== At4g02820 Pentatricopeptide repeat-containing protein At4g02820, mitochondrial, Arabidopsis thaliana ==

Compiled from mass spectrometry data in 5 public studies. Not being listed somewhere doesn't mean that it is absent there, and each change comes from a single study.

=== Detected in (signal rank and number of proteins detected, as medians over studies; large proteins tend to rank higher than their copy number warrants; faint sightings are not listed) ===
cultured cells [no. 1700 of 3500 (1 study)]
whole plant [no. 6400 of 10000 (1 study)]

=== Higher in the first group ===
leaves of mature rosette of Arabidopsis thaliana | ciaf1-1 mutant vs wild type Col-0 | 1.7x (n=2)

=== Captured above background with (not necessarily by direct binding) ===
anti-HA pull-downs from mitochondria purified from Arabidopsis thaliana | mtIF3-HA pull-down vs wild-type control pull-down | quantified only in mtIF3-HA (n=2)
pull-downs with beads from nucleoplasmic protein extract of Arabidopsis thaliana | AtGRP7 RNA-bait pull-down vs empty beads | 3.5x (n=4)